Golim4 Golgi integral membrane protein 4 in Rattus norvegicus

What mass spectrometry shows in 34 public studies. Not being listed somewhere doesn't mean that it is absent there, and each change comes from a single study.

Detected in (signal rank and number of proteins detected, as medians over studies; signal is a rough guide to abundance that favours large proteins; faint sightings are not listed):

glomerulus; rank 710 of 6200 (1 study)
INS-1 cells; rank 850 of 5000 (1 study)
INS-1 832/13 cells; rank 960 of 3200 (1 study)
heart; rank 1500 of 6400 (3 studies, 1300 to 3100)
submandibular gland; rank 1300 of 4700 (1 study)
R28 cells; rank 1300 of 4200 (1 study)
cardiac fibroblasts; rank 1100 of 2800 (1 study)
bone marrow mesenchymal stromal cells; rank 1900 of 7300 (1 study)
Sertoli cells; rank 1600 of 4400 (1 study)
kidney tubules; rank 2000 of 5900 (1 study)
neurointermediate lobe of pituitary; rank 2300 of 7400 (2 studies, 2000 to 2600)
cardiomyocyte-neuron co-culture; rank 1300 of 2500 (1 study)
liver; rank 1900 of 3700 (7 studies, 1000 to 3300)
cardiomyocytes; rank 2000 of 4200 (2 studies, 1800 to 2300)
spleen; rank 1700 of 2600 (1 study)
primitive heart tube; rank 3300 of 7100 (1 study)
right atrium; rank 3000 of 5700 (1 study)
kidney; rank 3400 of 7600 (2 studies, 2200 to 4700)
left ventricle; rank 2900 of 5400 (1 study)
left atrium; rank 3000 of 5600 (1 study)
cultured neuronal cells; rank 3300 of 6300 (1 study)
INS-1E cells; rank 4200 of 10000 (1 study)
astrocytes; rank 2600 of 3700 (1 study)
atrial cardiomyocytes; rank 2900 of 4400 (1 study)
frontal cortex; rank 3700 of 6700 (1 study)
heart primordium; rank 4000 of 7200 (1 study)

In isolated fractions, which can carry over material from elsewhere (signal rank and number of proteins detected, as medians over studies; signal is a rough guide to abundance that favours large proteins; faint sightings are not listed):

L6 myoblasts, membranes; rank 63 of 6200 (1 study)
right ventricle, mitochondria; rank 640 of 2500 (1 study)
INS-1E cells, membranes; rank 2500 of 9300 (1 study)

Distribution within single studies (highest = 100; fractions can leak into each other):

fractions of INS-1E cells: membranes 100, whole 51, nucleus 27

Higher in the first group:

liver of adult female Wistar rats; pregnancy (day 18 of gestation) vs non-pregnant: 1.6× (n=7)
neonatal rat ventricular myocytes in culture; Tbx18 transduction vs GFP transduction: 1.4× (n=5)

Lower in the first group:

membrane-enriched fraction of rat L6 myoblast cell line differentiated into myotubes; 3 days of differentiation vs undifferentiated myoblasts: 2× (n=3)
membrane-enriched fraction of rat L6 myoblast cell line differentiated into myotubes; 7-day myotubes vs undifferentiated myoblasts: 2.5× (n=3)

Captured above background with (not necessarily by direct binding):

streptavidin pull-downs of pacSph-labelled sphingolipid-protein complexes from Sgpl1-knockout rat Ins1E cells; UV crosslinking vs no UV, after pacSph labelling: 11× (n=4, technical repeats)

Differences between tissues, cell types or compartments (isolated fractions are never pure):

Rattus norvegicus; cardiac fibroblasts vs cardiomyocytes: 2.5× higher (n=3)
Rattus norvegicus INS-1E cells; membrane fraction vs total lysate: 1.6× higher (n=3)
Rattus norvegicus INS-1E cells; nucleus vs total lysate: 2× lower (n=3)
Rattus norvegicus; tubules vs glomeruli, after ex vivo perifusion: 4.4× lower (n=3)
heart tissue of rats; right atrium vs right ventricle: 3× higher (n=3)